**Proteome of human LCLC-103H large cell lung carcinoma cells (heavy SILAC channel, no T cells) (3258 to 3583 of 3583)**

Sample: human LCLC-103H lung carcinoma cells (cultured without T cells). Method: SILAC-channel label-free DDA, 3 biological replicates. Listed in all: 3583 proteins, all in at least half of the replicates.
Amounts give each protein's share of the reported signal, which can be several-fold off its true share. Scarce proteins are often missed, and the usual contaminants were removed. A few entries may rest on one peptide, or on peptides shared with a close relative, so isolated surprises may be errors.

gene,protein_name,amount (ppm),seen_in
RAB23,Ras-related protein Rab-23,3.6,2/3
CERS2,Ceramide synthase 2,3.6,2/3
MALSU1,Mitochondrial assembly of ribosomal large subunit protein 1,3.6,3/3
TMEM179B,Transmembrane protein 179B,3.6,2/3
STK4,Serine/threonine-protein kinase 4,3.6,3/3
BABAM2,BRISC and BRCA1-A complex member 2,3.6,3/3
PIGU,GPI-anchor transamidase component PIGU,3.6,3/3
GNPDA2,Glucosamine-6-phosphate deaminase 2,3.6,3/3
GMEB1,Glucocorticoid modulatory element-binding protein 1,3.5,3/3
CNOT3,CCR4-NOT transcription complex subunit 3,3.5,2/3
PPT2,Lysosomal thioesterase PPT2,3.5,2/3
PNO1,RNA-binding protein PNO1,3.5,2/3
YRDC,Threonylcarbamoyl-AMP synthase,3.5,3/3
INTS14,Integrator complex subunit 14,3.5,3/3
TXNDC15,Thioredoxin domain-containing protein 15,3.5,2/3
FUT8,"Alpha-(1,6)-fucosyltransferase",3.5,2/3
JUND,Transcription factor JunD,3.5,2/3
P3H3,Prolyl 3-hydroxylase 3,3.5,3/3
ANKZF1,tRNA endonuclease ANKZF1,3.5,3/3
MAP1S,Microtubule-associated protein 1S,3.5,2/3
EMC8,ER membrane protein complex subunit 8,3.5,2/3
SRXN1,Sulfiredoxin-1,3.5,2/3
WDR44,WD repeat-containing protein 44,3.4,2/3
CAMK2G,Calcium/calmodulin-dependent protein kinase type II subunit gamma,3.4,3/3
STXBP1,Syntaxin-binding protein 1,3.4,2/3
MED19,Mediator of RNA polymerase II transcription subunit 19,3.4,2/3
PPAT,Amidophosphoribosyltransferase,3.4,2/3
TENM3,Teneurin-3,3.4,2/3
CASP8,Caspase-8,3.4,3/3
CDK11A/CDK11B,Cyclin-dependent kinase 11A,3.4,3/3
PSMF1,Proteasome inhibitor PI31 subunit,3.4,2/3
RAB43,Ras-related protein Rab-43,3.4,3/3
NCOR1,Nuclear receptor corepressor 1,3.4,3/3
LIG3,DNA ligase 3,3.3,2/3
TNFAIP8,Tumor necrosis factor alpha-induced protein 8,3.3,3/3
UQCR11,Cytochrome b-c1 complex subunit 10,3.3,3/3
MAPK14,Mitogen-activated protein kinase 14,3.3,3/3
ANO6,Anoctamin-6,3.3,2/3
ANKHD1,Ankyrin repeat and KH domain-containing protein 1,3.3,2/3
MRM1,"rRNA methyltransferase 1, mitochondrial",3.2,2/3
CDKN2AIP,CDKN2A-interacting protein,3.2,2/3
BAIAP2L1,BAR/IMD domain-containing adapter protein 2-like 1,3.2,3/3
MPHOSPH8,M-phase phosphoprotein 8,3.2,3/3
RBM24/RBM38,RNA-binding protein 24,3.2,2/3
RPP25L,Ribonuclease P protein subunit p25-like protein,3.2,3/3
MRM3,"rRNA methyltransferase 3, mitochondrial",3.2,3/3
WDR46,WD repeat-containing protein 46,3.1,2/3
AK6,Adenylate kinase isoenzyme 6,3.1,3/3
TTC4,Tetratricopeptide repeat protein 4,3.1,2/3
ABHD16A,Phosphatidylserine lipase ABHD16A,3.1,2/3
YIPF4,Protein YIPF4,3.1,2/3
CCDC126,Coiled-coil domain-containing protein 126,3.1,3/3
GFM2,"Ribosome-releasing factor 2, mitochondrial",3.1,2/3
APOBEC3G,DNA dC->dU-editing enzyme APOBEC-3G,3.1,2/3
POLR2G,DNA-directed RNA polymerase II subunit RPB7,3.1,2/3
SPC24,Kinetochore protein Spc24,3.1,2/3
SMARCA4,SWI/SNF-related matrix-associated actin-dependent regulator of chromatin subfamily A member 4,3,2/3
ASL,Argininosuccinate lyase,3,3/3
MICALL1,MICAL-like protein 1,3,3/3
BLOC1S6,Biogenesis of lysosome-related organelles complex 1 subunit 6,3,3/3
EIF2B4,Translation initiation factor eIF2B subunit delta,3,2/3
GPATCH8,G patch domain-containing protein 8,3,3/3
BMS1,Ribosome biogenesis protein BMS1 homolog,3,2/3
HMG20A,High mobility group protein 20A,3,3/3
TP53,Cellular tumor antigen p53,3,2/3
PRPF39,Pre-mRNA-processing factor 39,3,2/3
PTP4A2/PTP4A1,Protein tyrosine phosphatase type IVA 2,3,2/3
PTPN23,Tyrosine-protein phosphatase non-receptor type 23,3,3/3
SIGMAR1,Sigma non-opioid intracellular receptor 1,3,2/3
CERT1,Ceramide transfer protein,2.9,2/3
CPNE2,Copine-2,2.9,3/3
ENPP4,Bis(5'-adenosyl)-triphosphatase ENPP4,2.9,2/3
TSC22D4,TSC22 domain family protein 4,2.9,2/3
TBC1D5,TBC1 domain family member 5,2.9,3/3
ASCC2,Activating signal cointegrator 1 complex subunit 2,2.9,3/3
LRRC8A,Volume-regulated anion channel subunit LRRC8A,2.9,2/3
ATP6V0D2,V-type proton ATPase subunit d 2,2.9,2/3
CBS,Cystathionine beta-synthase,2.9,3/3
ARK2N,Protein ARK2N,2.8,2/3
MB21D2,Nucleotidyltransferase MB21D2,2.8,3/3
RAB3D,Ras-related protein Rab-3D,2.8,2/3
ARIH1,E3 ubiquitin-protein ligase ARIH1,2.8,2/3
UBR5,E3 ubiquitin-protein ligase UBR5,2.8,2/3
CAMK1,Calcium/calmodulin-dependent protein kinase type 1,2.8,2/3
MNAT1,CDK-activating kinase assembly factor MAT1,2.8,2/3
SRA1,Steroid receptor RNA activator 1,2.8,2/3
LMO7,LIM domain only protein 7,2.8,2/3
BRD8,Bromodomain-containing protein 8,2.7,2/3
HMGCL,"Hydroxymethylglutaryl-CoA lyase, mitochondrial",2.7,2/3
COMMD10,COMM domain-containing protein 10,2.7,2/3
TATDN1,Deoxyribonuclease TATDN1,2.7,3/3
MRPS24,Small ribosomal subunit protein uS3m,2.7,2/3
LARP7,La-related protein 7,2.7,2/3
SERPINB8,Serpin B8,2.7,2/3
METTL1,tRNA (guanine-N(7)-)-methyltransferase,2.7,2/3
NXT2,NTF2-related export protein 2,2.7,2/3
YIF1A,Protein YIF1A,2.7,2/3
GORAB,RAB6-interacting golgin,2.7,2/3
CRYZL1,Quinone oxidoreductase-like protein 1,2.7,3/3
SMC4,Structural maintenance of chromosomes protein 4,2.7,3/3
LCLAT1,Lysocardiolipin acyltransferase 1,2.7,2/3
UBE3A,Ubiquitin-protein ligase E3A,2.6,3/3
TNFRSF10A,Tumor necrosis factor receptor superfamily member 10A,2.6,2/3
TGFB1I1,Transforming growth factor beta-1-induced transcript 1 protein,2.6,2/3
DHRS4,Dehydrogenase/reductase SDR family member 4,2.6,2/3
RIPOR1,Rho family-interacting cell polarization regulator 1,2.6,2/3
TBC1D15,TBC1 domain family member 15,2.6,2/3
COG5,Conserved oligomeric Golgi complex subunit 5,2.6,3/3
CCDC137,Coiled-coil domain-containing protein 137,2.6,2/3
NXN,Nucleoredoxin,2.6,3/3
POLR1A,DNA-directed RNA polymerase I subunit RPA1,2.6,3/3
FASTKD5,"FAST kinase domain-containing protein 5, mitochondrial",2.6,2/3
CYBC1,Cytochrome b-245 chaperone 1,2.5,2/3
RBM12B,RNA-binding protein 12B,2.5,3/3
IAH1,Isoamyl acetate-hydrolyzing esterase 1 homolog,2.5,2/3
NOPCHAP1,NOP protein chaperone 1,2.5,2/3
RNF185,E3 ubiquitin-protein ligase RNF185,2.5,2/3
DDO,D-aspartate oxidase,2.5,2/3
ANKRD10,Ankyrin repeat domain-containing protein 10,2.5,2/3
ATP6V0A1,V-type proton ATPase 116 kDa subunit a 1,2.4,2/3
NDUFA11,NADH dehydrogenase [ubiquinone] 1 alpha subcomplex subunit 11,2.4,2/3
TBC1D2,TBC1 domain family member 2A,2.4,3/3
DDX24,ATP-dependent RNA helicase DDX24,2.4,2/3
PSMG3,Proteasome assembly chaperone 3,2.4,2/3
CEP170,Centrosomal protein of 170 kDa,2.4,2/3
ATXN10,Ataxin-10,2.4,3/3
GIT2,ARF GTPase-activating protein GIT2,2.4,2/3
TMEM11,"Transmembrane protein 11, mitochondrial",2.4,2/3
PIGT,GPI-anchor transamidase component PIGT,2.4,2/3
ERO1B,ERO1-like protein beta,2.4,3/3
CRIPT,Cysteine-rich PDZ-binding protein,2.4,2/3
HEATR6,HEAT repeat-containing protein 6,2.4,3/3
TTC27,Tetratricopeptide repeat protein 27,2.4,3/3
RPRD2,Regulation of nuclear pre-mRNA domain-containing protein 2,2.4,3/3
NSA2,Ribosome biogenesis protein NSA2 homolog,2.3,2/3
DTNB/DTNA,Dystrobrevin beta,2.3,3/3
VPS33A,Vacuolar protein sorting-associated protein 33A,2.3,2/3
RNASEH2A,Ribonuclease H2 subunit A,2.3,2/3
SNX4,Sorting nexin-4,2.3,2/3
CLN5,Bis(monoacylglycero)phosphate synthase CLN5,2.3,2/3
SUN2,SUN domain-containing protein 2,2.3,2/3
VMA22,Vacuolar ATPase assembly protein VMA22,2.3,3/3
INTS9,Integrator complex subunit 9,2.3,2/3
CCNK,Cyclin-K,2.3,2/3
DCTN5,Dynactin subunit 5,2.3,3/3
TNPO2,Transportin-2,2.3,3/3
CIAO2A,Cytosolic iron-sulfur assembly component 2A,2.3,2/3
ANKIB1,Ankyrin repeat and IBR domain-containing protein 1,2.3,3/3
TUBB4A,Tubulin beta-4A chain,2.3,2/3
BORCS5,BLOC-1-related complex subunit 5,2.3,2/3
RRP1B,Ribosomal RNA processing protein 1 homolog B,2.2,2/3
GTF3C3,General transcription factor 3C polypeptide 3,2.2,2/3
CLGN,Calmegin,2.2,2/3
RTF2,Replication termination factor 2,2.2,3/3
CORO7,Coronin-7,2.2,2/3
MT-CO3,Cytochrome c oxidase subunit 3,2.2,2/3
SLC44A1,Choline transporter-like protein 1,2.2,2/3
RABGAP1,Rab GTPase-activating protein 1,2.2,2/3
POGLUT3,Protein O-glucosyltransferase 3,2.2,3/3
IFT20,Intraflagellar transport protein 20 homolog,2.2,3/3
SH3BGRL2,SH3 domain-binding glutamic acid-rich-like protein 2,2.2,2/3
NSMCE2,E3 SUMO-protein ligase NSE2,2.2,2/3
INPPL1,"Phosphatidylinositol 3,4,5-trisphosphate 5-phosphatase 2",2.2,3/3
QTRT1,Queuine tRNA-ribosyltransferase catalytic subunit 1,2.2,2/3
MRPL51,Large ribosomal subunit protein mL51,2.2,2/3
SCFD2,Sec1 family domain-containing protein 2,2.2,2/3
PHF3,PHD finger protein 3,2.1,2/3
USE1,Vesicle transport protein USE1,2.1,2/3
RRAGC/RRAGD,Ras-related GTP-binding protein C,2.1,2/3
CDK9,Cyclin-dependent kinase 9,2.1,2/3
EXOC8,Exocyst complex component 8,2.1,3/3
AVEN,Cell death regulator Aven,2.1,2/3
CDIPT,CDP-diacylglycerol--inositol 3-phosphatidyltransferase,2.1,2/3
LTN1,E3 ubiquitin-protein ligase listerin,2.1,2/3
MGAT1,"Alpha-1,3-mannosyl-glycoprotein 2-beta-N-acetylglucosaminyltransferase",2.1,2/3
SURF1,Surfeit locus protein 1,2.1,2/3
GYS1,"Glycogen [starch] synthase, muscle",2,2/3
DPH5,Diphthine methyl ester synthase,2,3/3
MAGEA10/MAGEA4,Melanoma-associated antigen 10,2,3/3
RUNX3,Runt-related transcription factor 3,2,2/3
TRABD,TraB domain-containing protein,2,2/3
MGAT2,"Alpha-1,6-mannosyl-glycoprotein 2-beta-N-acetylglucosaminyltransferase",2,2/3
OPA3,Optic atrophy 3 protein,2,2/3
CDC73,Parafibromin,2,3/3
UBP1,Upstream-binding protein 1,2,3/3
SPATS2,Spermatogenesis-associated serine-rich protein 2,1.9,2/3
COL6A1,Collagen alpha-1(VI) chain,1.9,2/3
ANAPC4,Anaphase-promoting complex subunit 4,1.9,3/3
EIF2B3,Translation initiation factor eIF2B subunit gamma,1.9,3/3
WASL,Actin nucleation-promoting factor WASL,1.9,2/3
C17orf75,Protein Njmu-R1,1.9,3/3
FRMD8,FERM domain-containing protein 8,1.9,3/3
CLUH,Clustered mitochondria protein homolog,1.9,2/3
HEATR3,HEAT repeat-containing protein 3,1.8,3/3
PRKACA,cAMP-dependent protein kinase catalytic subunit alpha,1.8,2/3
LLGL1,Lethal(2) giant larvae protein homolog 1,1.8,2/3
MYO1F,Unconventional myosin-If,1.8,2/3
DPAGT1,UDP-N-acetylglucosamine--dolichyl-phosphate N-acetylglucosaminephosphotransferase,1.8,2/3
SCAF4,SR-related and CTD-associated factor 4,1.8,2/3
CTDP1,RNA polymerase II subunit A C-terminal domain phosphatase,1.8,2/3
BCKDK,Branched-chain alpha-ketoacid dehydrogenase kinase,1.8,2/3
BAG5,BAG family molecular chaperone regulator 5,1.8,3/3
MPP1,55 kDa erythrocyte membrane protein,1.8,2/3
ATM,Serine-protein kinase ATM,1.7,3/3
TRIM26,Tripartite motif-containing protein 26,1.7,3/3
STK3,Serine/threonine-protein kinase 3,1.7,3/3
ARL15,ADP-ribosylation factor-like protein 15,1.7,2/3
ALDH5A1,"Succinate-semialdehyde dehydrogenase, mitochondrial",1.7,2/3
PPIL4,Peptidyl-prolyl cis-trans isomerase-like 4,1.7,2/3
ALG1,Chitobiosyldiphosphodolichol beta-mannosyltransferase,1.7,2/3
BICD1,Protein bicaudal D homolog 1,1.7,2/3
WDR6,tRNA (34-2'-O)-methyltransferase regulator WDR6,1.7,2/3
IRAK1,Interleukin-1 receptor-associated kinase 1,1.7,2/3
MAPKAP1,Target of rapamycin complex 2 subunit MAPKAP1,1.7,2/3
CTR9,RNA polymerase-associated protein CTR9 homolog,1.7,2/3
FADS1,Acyl-CoA (8-3)-desaturase,1.6,2/3
RNF5,E3 ubiquitin-protein ligase RNF5,1.6,3/3
LDAH,Lipid droplet-associated hydrolase,1.6,2/3
ABLIM3,Actin-binding LIM protein 3,1.6,2/3
AFAP1,Actin filament-associated protein 1,1.6,2/3
AIRIM,AFG2-interacting ribosome maturation factor,1.6,3/3
SAAL1,Protein SAAL1,1.6,3/3
HMOX1,Heme oxygenase 1,1.6,2/3
TOMM7,Mitochondrial import receptor subunit TOM7 homolog,1.6,3/3
IPO11,Importin-11,1.6,2/3
STAG1,Cohesin subunit SA-1,1.6,2/3
SMG9,Nonsense-mediated mRNA decay factor SMG9,1.6,2/3
ANAPC7,Anaphase-promoting complex subunit 7,1.5,3/3
NLE1,Notchless protein homolog 1,1.5,2/3
FLAD1,FAD synthase,1.5,2/3
PIP4K2A,Phosphatidylinositol 5-phosphate 4-kinase type-2 alpha,1.5,2/3
RARS2,"Probable arginine--tRNA ligase, mitochondrial",1.5,2/3
APOOL,MICOS complex subunit MIC27,1.5,2/3
ADAM9,Disintegrin and metalloproteinase domain-containing protein 9,1.5,2/3
NT5C3A,Cytosolic 5'-nucleotidase 3A,1.5,2/3
MED24,Mediator of RNA polymerase II transcription subunit 24,1.5,3/3
C2CD2,C2 domain-containing protein 2,1.5,2/3
FRYL,Protein furry homolog-like,1.5,3/3
CUX2,Homeobox protein cut-like 2,1.5,2/3
PTPMT1,Phosphatidylglycerophosphatase and protein-tyrosine phosphatase 1,1.5,3/3
DHX29,ATP-dependent RNA helicase DHX29,1.4,3/3
NSMCE4A,Non-structural maintenance of chromosomes element 4 homolog A,1.4,2/3
TP53RK,EKC/KEOPS complex subunit TP53RK,1.4,2/3
PDCL,Phosducin-like protein,1.4,2/3
NOVA2,RNA-binding protein Nova-2,1.4,3/3
SELENOO,"Protein adenylyltransferase SelO, mitochondrial",1.4,2/3
DDX56,Probable ATP-dependent RNA helicase DDX56,1.4,2/3
STK39,STE20/SPS1-related proline-alanine-rich protein kinase,1.4,2/3
AGL,Glycogen debranching enzyme,1.4,2/3
TMEM147,BOS complex subunit TMEM147,1.4,2/3
ARMC6,Armadillo repeat-containing protein 6,1.4,2/3
DHX8,ATP-dependent RNA helicase DHX8,1.4,2/3
CBL,E3 ubiquitin-protein ligase CBL,1.4,2/3
GCFC2,Intron Large complex component GCFC2,1.3,2/3
PTPRG,Receptor-type tyrosine-protein phosphatase gamma,1.3,2/3
TTC33,Tetratricopeptide repeat protein 33,1.3,2/3
SHFL,Shiftless antiviral inhibitor of ribosomal frameshifting protein,1.3,2/3
ANAPC1,Anaphase-promoting complex subunit 1,1.3,3/3
RAPH1,Ras-associated and pleckstrin homology domains-containing protein 1,1.3,2/3
RICTOR,Rapamycin-insensitive companion of mTOR,1.3,2/3
TMEM201,Transmembrane protein 201,1.3,2/3
VPS53,Vacuolar protein sorting-associated protein 53 homolog,1.2,2/3
PCCB,"Propionyl-CoA carboxylase beta chain, mitochondrial",1.2,2/3
GALM,Galactose mutarotase,1.2,2/3
COX11,"Cytochrome c oxidase assembly protein COX11, mitochondrial",1.2,2/3
ATP7A,Copper-transporting ATPase 1,1.2,2/3
BCS1L,Mitochondrial chaperone BCS1,1.2,2/3
RELCH,RAB11-binding protein RELCH,1.2,3/3
RAP2A,Ras-related protein Rap-2a,1.2,3/3
ERLIN1,Erlin-1,1.2,2/3
RILPL1,RILP-like protein 1,1.2,3/3
TRIM56,E3 ubiquitin-protein ligase TRIM56,1.1,3/3
TANK,TRAF family member-associated NF-kappa-B activator,1.1,2/3
GEMIN7,Gem-associated protein 7,1.1,2/3
POLG2,DNA polymerase subunit gamma-2,1.1,3/3
DHTKD1,2-oxoadipate dehydrogenase complex component E1,1.1,2/3
PYURF,"Protein preY, mitochondrial",1.1,2/3
KIAA2013,Uncharacterized protein KIAA2013,1.1,2/3
PKP4,Plakophilin-4,1.1,2/3
VPS41,Vacuolar protein sorting-associated protein 41 homolog,1.1,2/3
MPC2,Mitochondrial pyruvate carrier 2,1.1,2/3
ZBTB7A,Zinc finger and BTB domain-containing protein 7A,1.1,2/3
GAK,Cyclin-G-associated kinase,1.1,2/3
DIP2B,Disco-interacting protein 2 homolog B,1,2/3
KIFAP3,Kinesin-associated protein 3,1,2/3
MORC3,MORC family CW-type zinc finger protein 3,1,2/3
GTF2H1,General transcription factor IIH subunit 1,1,2/3
AHCTF1,Protein ELYS,1,2/3
APPL2,DCC-interacting protein 13-beta,1,2/3
NOM1,Nucleolar MIF4G domain-containing protein 1,1,2/3
VPS51,Vacuolar protein sorting-associated protein 51 homolog,1,2/3
POLA2,DNA polymerase alpha subunit B,0.99,2/3
KIF13B,Kinesin-like protein KIF13B,0.99,2/3
RPAP1,RNA polymerase II-associated protein 1,0.99,2/3
LARP1B,La-related protein 1B,0.98,2/3
HEMK2,Methyltransferase HEMK2,0.96,3/3
DPCD,Protein DPCD,0.94,3/3
UBXN6,UBX domain-containing protein 6,0.93,2/3
PAPSS2,Bifunctional 3'-phosphoadenosine 5'-phosphosulfate synthase 2,0.93,2/3
NEDD4,E3 ubiquitin-protein ligase NEDD4,0.92,2/3
COG8,Conserved oligomeric Golgi complex subunit 8,0.92,2/3
PDCD2,Programmed cell death protein 2,0.91,3/3
ALG12,"Dol-P-Man:Man(7)GlcNAc(2)-PP-Dol alpha-1,6-mannosyltransferase",0.9,2/3
CPM,Carboxypeptidase M,0.88,2/3
MT-ND4,NADH-ubiquinone oxidoreductase chain 4,0.88,2/3
DGKA,Diacylglycerol kinase alpha,0.87,2/3
BTAF1,TATA-binding protein-associated factor 172,0.85,2/3
STRIP1,Striatin-interacting protein 1,0.82,2/3
ANAPC15,Anaphase-promoting complex subunit 15,0.81,2/3
NUBPL,Iron-sulfur cluster transfer protein NUBPL,0.8,2/3
LARS2,"Leucine--tRNA ligase, mitochondrial",0.78,2/3
EIF4G3,Eukaryotic translation initiation factor 4 gamma 3,0.74,2/3
ANKRD28,Serine/threonine-protein phosphatase 6 regulatory ankyrin repeat subunit A,0.73,2/3
ASCC3,Activating signal cointegrator 1 complex subunit 3,0.72,2/3
PHIP,PH-interacting protein,0.71,2/3
TBCEL,Tubulin-specific chaperone cofactor E-like protein,0.71,2/3
COG3,Conserved oligomeric Golgi complex subunit 3,0.7,2/3
HERPUD2,Homocysteine-responsive endoplasmic reticulum-resident ubiquitin-like domain member 2 protein,0.66,2/3
BIRC6,Dual E2 ubiquitin-conjugating enzyme/E3 ubiquitin-protein ligase BIRC6,0.66,2/3
RABL6,Rab-like protein 6,0.66,2/3
AP1G2,AP-1 complex subunit gamma-like 2,0.61,2/3
CENPX,Centromere protein X,0.6,2/3
ARFGEF2,Brefeldin A-inhibited guanine nucleotide-exchange protein 2,0.6,2/3
PEX5,Peroxisomal targeting signal 1 receptor,0.56,2/3
UAP1L1,UDP-N-acetylhexosamine pyrophosphorylase-like protein 1,0.47,2/3
RAB27B,Ras-related protein Rab-27B,0.46,2/3